## Mecp2 Methyl-CpG-binding protein 2 in Rattus norvegicus [Q00566]

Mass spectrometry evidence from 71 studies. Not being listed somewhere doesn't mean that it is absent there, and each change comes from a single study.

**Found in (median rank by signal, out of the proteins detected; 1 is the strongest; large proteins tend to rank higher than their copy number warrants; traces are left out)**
- ependymal cells	no. 200 of 1100 (1 study)
- neurointermediate lobe of pituitary	no. 630 of 7400 (2 studies, 510 to 750)
- glomerulus	no. 800 of 6200 (1 study)
- lateral septum	no. 670 of 3800 (1 study)
- cerebellum molecular layer	no. 930 of 5100 (1 study)
- medial amygdala	no. 940 of 4500 (1 study)
- INS-1 cells	no. 1000 of 5000 (1 study)
- right atrium	no. 1100 of 5700 (1 study)
- left atrium	no. 1200 of 5600 (1 study)
- heart ventricle	no. 740 of 2100 (1 study)
- R28 cells	no. 1100 of 4200 (1 study)
- nucleus accumbens	no. 1300 of 5900 (2 studies, 1000 to 1500)
- cerebral cortex	no. 1000 of 3900 (1 study)
- spinal cord	no. 1300 of 6200 (3 studies, 760 to 2100)
- kidney tubules	no. 1400 of 5900 (1 study)
- heart	no. 1300 of 4000 (11 studies, middle half 1100 to 2200)
- cortical neurons	no. 1400 of 4700 (1 study)
- lung	no. 1300 of 3900 (2 studies, 1000 to 1600)
- cerebellar white matter	no. 1500 of 4900 (1 study)
- spleen	no. 1200 of 2600 (1 study)
- trigeminal ganglion	no. 1600 of 4800 (1 study)
- left ventricle	no. 1800 of 5400 (1 study)
- visual cortex	no. 1100 of 1900 (1 study)
- INS-1 832/13 cells	no. 1500 of 3200 (1 study)
- atrial cardiomyocytes	no. 1800 of 4400 (1 study)
- neocortex	no. 1600 of 3300 (1 study)
- frontal cortex	no. 2300 of 6700 (1 study)
- cardiomyocyte-neuron co-culture	no. 1400 of 2500 (1 study)
- brain	no. 1700 of 3300 (8 studies, middle half 1500 to 1800)
- Sertoli cells	no. 1900 of 4400 (1 study)
- hippocampus	no. 2000 of 4600 (8 studies, middle half 1600 to 2400)
- right ventricle	no. 2200 of 5300 (1 study)
- kidney	no. 2300 of 5100 (5 studies, 1500 to 2900)
- cultured neuronal cells	no. 2600 of 6300 (1 study)
- heart left ventricle	no. 1900 of 3400 (3 studies, 1500 to 2100)
- cardiomyocytes	no. 2400 of 4700 (2 studies, 2100 to 2700)
- submandibular gland	no. 2400 of 4700 (1 study)
- primitive heart tube	no. 3000 of 7100 (1 study)
- INS-1E cells	no. 3600 of 10000 (1 study)
- medial prefrontal cortex	no. 2600 of 4500 (1 study)
- liver	no. 2800 of 4800 (2 studies, 1600 to 4100)
- NR8383 cells	no. 3300 of 6000 (1 study)
- bone marrow mesenchymal stromal cells	no. 3900 of 7300 (1 study)
- heart primordium	no. 4300 of 7200 (1 study)

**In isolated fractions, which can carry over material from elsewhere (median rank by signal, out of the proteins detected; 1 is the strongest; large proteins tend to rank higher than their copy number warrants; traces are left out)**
- forebrain, nucleus	no. 97 of 850 (1 study)
- spermatids, manchette	no. 280 of 1700 (1 study)
- INS-1E cells, membranes	no. 1100 of 9300 (1 study)
- PC12 cells, culture medium	no. 580 of 1900 (1 study)
- hippocampus, synaptoneurosomes	no. 840 of 3800 (1 study)
- L6 myoblasts, membranes	no. 1400 of 6200 (1 study)
- INS-1E cells, nucleus	no. 2200 of 9300 (1 study)

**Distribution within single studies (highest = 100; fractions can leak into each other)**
- right atrium 100, left atrium 88, left ventricle 47, right ventricle 30
- lung 100, kidney 63, skeletal muscle 43, testis 18
- fractions of INS-1E cells: membranes 100, nucleus 47, whole 19, cytoplasm 2

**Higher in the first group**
- 3 days of differentiation vs undifferentiated myoblasts [membrane-enriched fraction of rat L6 myoblast cell line differentiated into myotubes]: 1.5-fold (n=3)
- 7-day myotubes vs undifferentiated myoblasts [membrane-enriched fraction of rat L6 myoblast cell line differentiated into myotubes]: 2.7-fold (n=3)

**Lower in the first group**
- pregnancy (day 18 of gestation) vs non-pregnant [liver of adult female Wistar rats]: 1.5-fold (n=7)
- Tbx18 transduction vs GFP transduction [neonatal rat ventricular myocytes in culture]: 1.6-fold (n=5)
- ATG5 knockout vs wild type [rat PC12 cells (total cell lysate)]: 1.8-fold (n=3)

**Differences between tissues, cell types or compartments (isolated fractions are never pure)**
- defect callus with scaffold vs contralateral bone, diabetic rats, 21 days [femoral bone tissue of rats]: 2-fold higher (n=4)
- cytoplasm vs total lysate [Rattus norvegicus INS-1E cells]: 12-fold lower (n=3)
- membrane fraction vs total lysate [Rattus norvegicus INS-1E cells]: 4.1-fold higher (n=3)
- nucleus vs total lysate [Rattus norvegicus INS-1E cells]: 2.2-fold higher (n=3)
- tubules vs glomeruli, after ex vivo perifusion [Rattus norvegicus]: 2.5-fold lower (n=3)
- left atrium vs left ventricle [heart tissue of rats]: 1.9-fold higher (n=3)
- liver vs brain [Rattus norvegicus]: 2.8-fold lower (n=8, technical repeats)
- right atrium vs right ventricle [heart tissue of rats]: 3.1-fold higher (n=3)
- skeletal muscle vs heart [Rattus norvegicus]: 2.1-fold lower (n=8, technical repeats)
- testis vs kidney [Rattus norvegicus]: 3.3-fold lower (n=4)

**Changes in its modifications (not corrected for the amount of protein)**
- S229 phosphorylation (Q00566): hyperosmotic stress vs untreated [differentiated rat L6 myotubes]: 1.8-fold higher (n=3)
- S421 phosphorylation (Q00566): thapsigargin vs untreated [differentiated rat L6 myotubes]: 2.6-fold higher (n=4)